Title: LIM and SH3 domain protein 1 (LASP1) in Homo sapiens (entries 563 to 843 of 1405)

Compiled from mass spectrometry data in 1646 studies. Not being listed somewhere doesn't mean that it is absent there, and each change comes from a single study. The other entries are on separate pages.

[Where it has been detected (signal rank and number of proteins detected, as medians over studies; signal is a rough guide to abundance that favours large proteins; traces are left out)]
macrophages	rank 580 of 3600 (2 studies, 340 to 820)
breast	rank 460 of 2300 (6 studies, 180 to 910)
AML blasts	rank 680 of 5000 (1 study)
SK-HEP-1 cells	rank 580 of 3600 (1 study)
prostate	rank 490 of 2500 (3 studies, 95 to 630)
THP-1 macrophages (Homo sapiens with Vaccinia virus)	rank 820 of 7200 (1 study)
lymph node	rank 440 of 2000 (1 study)
H1299 cells	rank 830 of 7300 (3 studies, 450 to 910)
stem cell-derived cerebral organoids	rank 730 of 5600 (1 study)
thrombus	rank 470 of 2300 (1 study)
temporal cortex	rank 680 of 4800 (2 studies, 470 to 880)
osteosarcoma cells	rank 820 of 7100 (1 study)
pancreatic ductal adenocarcinoma cells	rank 370 of 1400 (1 study)
right atrium	rank 710 of 5200 (2 studies, 620 to 800)
HFFF-TERT fibroblasts (Homo sapiens with human cytomegalovirus)	rank 750 of 5800 (1 study)
HMy2.C1R cells	rank 870 of 7700 (1 study)
SK-MEL-239 cells	rank 680 of 4700 (1 study)
imBMEP-A cells	rank 590 of 3500 (1 study)
urothelial tumor cells	rank 610 of 3700 (1 study)
colon mucosa	rank 610 of 3700 (4 studies, 400 to 830)
tumor pericytes	rank 750 of 5600 (1 study)
internal thoracic artery endothelial cells	rank 550 of 3000 (1 study)
gastric tumor stroma	rank 400 of 1500 (1 study)
colorectal cancer organoids	rank 690 of 4600 (4 studies, 260 to 820)
NUGC cells	rank 480 of 2200 (1 study)
tear fluid	rank 520 of 2700 (6 studies, 380 to 680)
PC-3 and PC-3M cells	rank 520 of 2600 (1 study)
VL-17A cells	rank 790 of 6100 (1 study)
LM3 cells	rank 740 of 5300 (1 study)
HEK293 Flp-In cells	rank 940 of 8400 (1 study)
NCI-H1568 cells	rank 870 of 7200 (1 study)
skin	rank 600 of 3400 (11 studies, middle half 410 to 1000)
MAST109 cells	rank 960 of 8700 (1 study)
adipocytes	rank 630 of 3700 (2 studies, 580 to 680)
HBEC3-KT cells	rank 700 of 4600 (1 study)
RS4;11 cells	rank 790 of 5800 (1 study)
kidney	rank 560 of 3000 (9 studies, middle half 470 to 620)
coronary artery	rank 310 of 880 (1 study)
Ewing sarcoma xenograft tumors (Homo sapiens with Mus musculus)	rank 780 of 5600 (1 study)
MDA-MB-468 cells	rank 760 of 5400 (4 studies, 540 to 1300)
22Rv1 cells	rank 740 of 5100 (9 studies, middle half 640 to 870)
KCNR cells	rank 970 of 8700 (1 study)
iPSC-derived neurons	rank 860 of 6800 (6 studies, 340 to 1400)
trophoblast stem cells	rank 750 of 5200 (2 studies, 580 to 930)
differentiated neurons	rank 590 of 3200 (1 study)
thyroid	rank 460 of 1900 (2 studies, 420 to 500)
2102Ep cells	rank 590 of 3200 (1 study)
intracranial artery	rank 220 of 420 (1 study)
Merkel cell carcinoma xenograft tumor (Homo sapiens with Mus musculus)	rank 1100 of 11000 (1 study)
NCI-H23 cells	rank 780 of 5400 (2 studies, 720 to 830)
T47D cells	rank 660 of 3800 (7 studies, 140 to 1600)
SD-1 cells	rank 810 of 5700 (1 study)
pancreas	rank 640 of 3600 (6 studies, 150 to 1600)
MelJuSo cells	rank 760 of 5000 (2 studies, 580 to 950)
LS174T cells	rank 740 of 4700 (2 studies, 720 to 760)
frontal cortex	rank 640 of 3500 (6 studies, 300 to 1200)
decidua	rank 470 of 1900 (1 study)
mature scar	rank 410 of 1400 (1 study)
skin organoid epidermis	rank 910 of 7100 (1 study)
OV81.2 cells	rank 920 of 7200 (1 study)
esophagus	rank 640 of 3400 (5 studies, 470 to 690)
bronchoalveolar lavage fluid (Homo sapiens with Severe acute respiratory syndrome coronavirus 2)	rank 300 of 720 (1 study)
subplate	rank 320 of 830 (1 study)
HSC-6 cells	rank 620 of 3200 (1 study)
CHLA-266 cells	rank 580 of 2700 (1 study)
RD cells (Homo sapiens with Enterovirus A71)	rank 560 of 2600 (1 study)
H1792 cells	rank 600 of 2900 (1 study)
MO3.13 cells	rank 470 of 1800 (4 studies, 300 to 1400)
iPSC-derived retinal pigment epithelium	rank 960 of 7600 (1 study)
HPDE cells	rank 560 of 2500 (1 study)
Kasumi-1 cells	rank 740 of 4500 (3 studies, 510 to 840)
substantia nigra	rank 790 of 5000 (2 studies, 700 to 870)
RKO cells	rank 810 of 5200 (9 studies, middle half 580 to 1500)
epidermal keratinocytes	rank 610 of 2900 (3 studies, 220 to 1900)
middle temporal gyrus	rank 640 of 3200 (1 study)
amygdala	rank 470 of 1700 (1 study)
CD4+ CAR-T cells	rank 810 of 5100 (1 study)
WI-38 cells	rank 570 of 2500 (1 study)
pluripotent stem cells	rank 850 of 5600 (1 study)
293T cells (Homo sapiens with Severe acute respiratory syndrome coronavirus 2)	rank 990 of 7600 (1 study)
DKFZ-BT66 cells	rank 860 of 5700 (1 study)
sonicate fluid	rank 500 of 1900 (2 studies, 290 to 700)
MUTZ-3 cells	rank 740 of 4200 (1 study)
tonsil	rank 690 of 3600 (2 studies, 230 to 1200)
KBM-7 cells	rank 1000 of 7500 (1 study)
Huh-7 Lunet cells	rank 600 of 2700 (1 study)
blood	rank 520 of 2000 (2 studies, 300 to 740)
RT-112 cells	rank 590 of 2600 (2 studies, 390 to 790)
K029A cells	rank 960 of 6600 (1 study)
T-ALL cells	rank 820 of 4800 (2 studies, 670 to 960)
ME-1 cells	rank 900 of 5800 (1 study)
prostate cancer organoids	rank 1000 of 7100 (1 study)
intermediate monocytes	rank 760 of 4100 (1 study)
293T cells	rank 1000 of 7600 (1 study)
gastric tumor tissue	rank 460 of 1500 (1 study)
hepatocytes	rank 710 of 3500 (7 studies, 510 to 1200)
Flp-In 293 cells	rank 1000 of 7700 (1 study)
left ventricle	rank 850 of 5000 (5 studies, 800 to 1200)
differentiated SH-SY5Y cells	rank 440 of 1300 (1 study)
HFE145 cells	rank 590 of 2400 (1 study)
LNCaP-abl cells	rank 520 of 1900 (1 study)
bone marrow-derived mesenchymal stromal cells	rank 310 of 650 (1 study)
JJN-3 cells	rank 1100 of 8400 (1 study)
placenta	rank 490 of 1600 (3 studies, 470 to 670)
HL-60 cells	rank 750 of 3800 (5 studies, 530 to 1200)
BxPC-3 cells	rank 710 of 3300 (3 studies, 570 to 710)
esophageal epithelium	rank 610 of 2500 (1 study)
granulosa cells	rank 780 of 4000 (4 studies, 280 to 1100)
placenta barrier model	rank 1000 of 7000 (1 study)
lung airway cells	rank 470 of 1500 (1 study)
Ishikawa cells	rank 900 of 5400 (2 studies, 730 to 1100)
sensorimotor cortex	rank 700 of 3200 (1 study)
peripheral blood leukemia cells	rank 930 of 5600 (3 studies, 850 to 1300)
Hs 766T cells	rank 610 of 2400 (2 studies, 360 to 850)
bladder cancer cell lines	rank 860 of 4900 (1 study)
midbrain organoids	rank 820 of 4400 (2 studies, 590 to 1000)
WPMY-1 cells	rank 700 of 3100 (1 study)
neuroblastoma cells	rank 610 of 2300 (2 studies, 190 to 1000)
H4 neuroglioma cells	rank 750 of 3500 (1 study)
breast lobules	rank 380 of 900 (1 study)
bile duct	rank 680 of 2800 (2 studies, 230 to 1100)
Hs 578T cells	rank 990 of 5800 (1 study)
low-density neutrophils	rank 750 of 3200 (1 study)
interventricular septum	rank 970 of 5400 (1 study)
endometrium	rank 830 of 4000 (1 study)
MCF7 cells	rank 860 of 4200 (35 studies, middle half 670 to 1200)
THP-1 cells (Homo sapiens with Semliki Forest virus)	rank 930 of 4900 (1 study)
striatum	rank 380 of 840 (1 study)
iPSC-derived midbrain progenitor cells	rank 1100 of 6700 (1 study)
lymphoblastoid cells	rank 800 of 3600 (2 studies, 750 to 850)
SH-SY5Y cells	rank 1100 of 7100 (15 studies, middle half 780 to 1300)
brainstem organoids	rank 730 of 3000 (1 study)
OCI-AML5 cells	rank 1000 of 5900 (1 study)
A2780 cells	rank 1100 of 6100 (4 studies, 650 to 1300)
vertebra	rank 1000 of 5700 (1 study)
proximal tubular epithelial cells	rank 1100 of 6400 (1 study)
drain fluid	rank 520 of 1500 (1 study)
EOL-1 cells	rank 1000 of 5900 (1 study)
TT cells	rank 1200 of 8100 (1 study)
white matter	rank 700 of 2600 (5 studies, 390 to 1100)
HEL cells	rank 1000 of 5500 (1 study)
air-liquid interface bronchial epithelial cultures (Homo sapiens with Rhinovirus C)	rank 600 of 1900 (1 study)
NALM-6 cells	rank 1200 of 8100 (1 study)
gastric tumor tissue immune cells	rank 560 of 1600 (1 study)
cultured adipocytes	rank 1100 of 6000 (1 study)
NCI-H660 cells	rank 1300 of 9500 (1 study)
colon submucosa/wall	rank 760 of 3000 (1 study)
pancreatic tumor epithelium	rank 780 of 3200 (1 study)
SupT1 cells	rank 670 of 2300 (1 study)
2-cell embryo	rank 1100 of 6100 (1 study)
blood plasma	rank 360 of 670 (2 studies, 79 to 640)
cardiac microtissue	rank 810 of 3300 (1 study)
cultured cancer cells	rank 1300 of 8300 (1 study)
UPMM2 cells	rank 770 of 3000 (1 study)
mural thrombus	rank 590 of 1700 (1 study)
temporal lobe	rank 870 of 3800 (1 study)
iPSC-derived cardiomyocytes	rank 810 of 3300 (7 studies, 87 to 1100)
SeAx cells	rank 840 of 3500 (1 study)
hESC-derived organoids	rank 1200 of 7200 (1 study)
AMO-1 cells	rank 900 of 3900 (2 studies)
MEG-01 cells	rank 1200 of 7300 (2 studies, 960 to 1500)
NLF cells	rank 860 of 3600 (1 study)
BT40 cells	rank 980 of 4600 (1 study)
BT-549 cells	rank 1100 of 5900 (4 studies, 660 to 1700)
PEO1 cells	rank 1200 of 6300 (1 study)
SNU-475 cells	rank 460 of 1000 (1 study)
COR-L24 cells	rank 1300 of 8500 (1 study)
embryonic stem cells	rank 1200 of 7100 (6 studies, 530 to 2400)
patient-derived glioblastoma cells	rank 940 of 4100 (1 study)
OMM2.3 cells	rank 840 of 3300 (1 study)
medial ganglionic eminence	rank 410 of 760 (1 study)
cancer-associated fibroblasts	rank 1200 of 6700 (2 studies, 290 to 2200)
amniotic fluid cells	rank 700 of 2200 (2 studies, 430 to 970)
iPSC-derived podocytes	rank 870 of 3400 (1 study)
SK-MEL-28 cells	rank 1300 of 7000 (2 studies, 700 to 1800)
NCI-H292 cells	rank 680 of 2000 (1 study)
breast milk	rank 320 of 460 (1 study)
SW48 cells	rank 880 of 3400 (1 study)
MEL202 R625G-DEG cells	rank 1300 of 7900 (1 study)
H4 cells	rank 1100 of 5100 (1 study)
UPMM3 cells	rank 860 of 3200 (1 study)
retina	rank 990 of 4100 (2 studies, 830 to 1100)
ACH-3P cells	rank 790 of 2600 (1 study)
NT2-D1 cells	rank 1100 of 4800 (1 study)
epithelial cells	rank 830 of 2900 (1 study)
iPS cells	rank 910 of 3400 (5 studies, 190 to 1100)
SF188 cells	rank 830 of 2800 (1 study)
MKN cells	rank 750 of 2200 (1 study)
muscle-tendon tissue	rank 870 of 3000 (1 study)
stem cell-derived cardiomyocyte aggregates	rank 1000 of 4000 (1 study)
gingival crevicular fluid	rank 470 of 880 (1 study)
heart left ventricle	rank 1000 of 4300 (4 studies, 980 to 1700)
143B cells	rank 1100 of 4500 (1 study)
NUGC-4 cells	rank 780 of 2300 (1 study)
germinal vesicle oocytes	rank 1300 of 6000 (1 study)
cardiac organoids	rank 1200 of 5200 (2 studies, 960 to 1400)
parietal cortex	rank 990 of 3700 (1 study)
left atrial appendage	rank 760 of 2200 (1 study)
Expi293F cells	rank 950 of 3400 (1 study)
nasal mucosa	rank 810 of 2400 (2 studies, 610 to 1000)
lateral ganglionic eminence	rank 460 of 770 (1 study)
ocular surface	rank 680 of 1600 (1 study)
C1R cells	rank 800 of 2200 (1 study)
dorsal subventricular zone	rank 470 of 770 (1 study)
RH36 cells	rank 1100 of 4300 (1 study)
HAP1 cells	rank 1400 of 7000 (12 studies, middle half 1200 to 1800)
UM-UC-3 cells	rank 1100 of 4100 (2 studies, 1000 to 1200)
prostate tumor orthograft (Homo sapiens with Mus musculus)	rank 930 of 3000 (1 study)
QH cells	rank 1000 of 3500 (1 study)
CD34+ bone marrow cells	rank 1100 of 4100 (1 study)
Huh7 xenograft tumor (Homo sapiens with Mus musculus)	rank 1200 of 4400 (1 study)
HEL92.1.7 cells	rank 1300 of 5800 (1 study)
heart	rank 1000 of 3500 (4 studies, 580 to 1400)
Flp-In T-REx 293 cells	rank 1600 of 8300 (1 study)
uterosacral ligament	rank 520 of 870 (1 study)
peripheral blood AML blasts	rank 1300 of 5500 (1 study)
cerebellum	rank 1100 of 3700 (5 studies, 630 to 1800)
saliva	rank 610 of 1200 (1 study)
testis	rank 1100 of 3900 (2 studies)
pelvis	rank 1300 of 5400 (1 study)
tubulointerstitium	rank 640 of 1300 (1 study)
BT12 cells	rank 870 of 2400 (1 study)
pancreatic stellate cells	rank 930 of 2600 (2 studies, 39 to 1800)
HepaRG cells	rank 860 of 2200 (3 studies, 750 to 1100)
HepAD38 cells	rank 1200 of 4400 (1 study)
HEK293 cells	rank 1400 of 5900 (48 studies, middle half 1100 to 1700)
olfactory bulb	rank 1000 of 3000 (2 studies, 700 to 1300)
teratoma	rank 1100 of 3400 (1 study)
HCCLM3 cells	rank 1400 of 5800 (1 study)
KM12 cells	rank 1400 of 5500 (2 studies, 660 to 2100)
occipital artery	rank 1200 of 4200 (1 study)
92-1 cells	rank 1000 of 2900 (1 study)
prostate tumor xenograft	rank 730 of 1500 (1 study)
C3A cells	rank 1100 of 3400 (1 study)
temporal artery	rank 1200 of 4200 (1 study)
tear fluid and conjunctival cells	rank 640 of 1100 (1 study)
patient-derived tumoroids	rank 1600 of 6600 (1 study)
3D bone model	rank 1100 of 3300 (1 study)
KM12L4a cells	rank 1500 of 5600 (1 study)
occipital cortex	rank 1200 of 3800 (1 study)
UPMD2 cells	rank 1100 of 3200 (1 study)
meningioma	rank 710 of 1300 (2 studies, 270 to 1100)
LNCaP cells	rank 1200 of 4000 (7 studies, 570 to 3900)
ReN-derived astrocytes	rank 960 of 2300 (1 study)
bone marrow plasma cells	rank 1400 of 4900 (2 studies, 650 to 2100)
SU-DIPGXIII cells	rank 1000 of 2600 (1 study)
NBL-S cells	rank 1200 of 3900 (1 study)
SK-N-BE(2) cells	rank 1600 of 6600 (2 studies, 1200 to 2100)
chorionic villi	rank 780 of 1500 (1 study)
cerebrospinal fluid	rank 640 of 1000 (2 studies, 620 to 650)
prefrontal cortex	rank 820 of 1600 (3 studies, 290 to 1400)
CuFi-5 cells	rank 1200 of 3700 (1 study)
urine	rank 910 of 2000 (7 studies, 180 to 1500)
skull bone marrow	rank 1300 of 4300 (1 study)
T-REx-293 cells	rank 1700 of 7100 (2 studies, 1600 to 1800)
HEK293T cells	rank 1600 of 5500 (39 studies, middle half 1200 to 2100)
iPSC-derived cortical neurons	rank 1500 of 5500 (2 studies, 390 to 2700)
cerebellar cortex	rank 810 of 1500 (1 study)
SK-N-BE(2)-C cells	rank 1400 of 4700 (1 study)
MKN45 cells	rank 1000 of 2400 (1 study)
Patu-T cells	rank 1100 of 2800 (1 study)
RC-K8 cells	rank 1900 of 7800 (1 study)
meninges	rank 1100 of 2800 (2 studies, 870 to 1400)
skull	rank 1400 of 4200 (2 studies, 1100 to 1700)
follicular fluid	rank 670 of 980 (1 study)
left ventricle myocardium	rank 1100 of 2700 (2 studies, 480 to 1800)
SiHa cells	rank 820 of 1400 (1 study)
pelvis bone marrow	rank 1600 of 5500 (1 study)
MDA-MB-231-LM2 cells	rank 1600 of 5600 (1 study)
SW1710 cells	rank 1100 of 2500 (1 study)
craniopharyngioma	rank 1300 of 3600 (1 study)
KYSE-270 cells	rank 2000 of 8300 (1 study)
bile	rank 1000 of 2000 (2 studies, 880 to 1200)
MNT-1 cells	rank 1700 of 5800 (2 studies, 1200 to 2300)
BE(2)-C cells	rank 1700 of 5400 (2 studies, 1600 to 1800)
iPSC-derived neural stem cells	rank 890 of 1500 (1 study)
cultured breast cell line	rank 1900 of 6900 (1 study)
skeletal muscle	rank 1200 of 2600 (12 studies, middle half 900 to 1300)
seminal vesicle	rank 1000 of 1800 (1 study)
cervical squamous cell carcinoma cells	rank 1900 of 6300 (1 study)
vertebra bone marrow	rank 1800 of 5400 (1 study)